Os01g0695300 Farnesyl-pyrophosphate synthetase fps2, Oryza sativa

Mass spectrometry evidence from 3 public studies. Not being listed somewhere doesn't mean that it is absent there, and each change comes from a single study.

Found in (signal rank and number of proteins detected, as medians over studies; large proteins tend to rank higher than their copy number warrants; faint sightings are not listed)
  seed: no. 3400 of 6000 (1 study)
  leaf: no. 4100 of 8200 (2 studies, 2200 to 6100)

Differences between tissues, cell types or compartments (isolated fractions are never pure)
  seed vs leaf — Oryza sativa — quantified only in seed (n=3)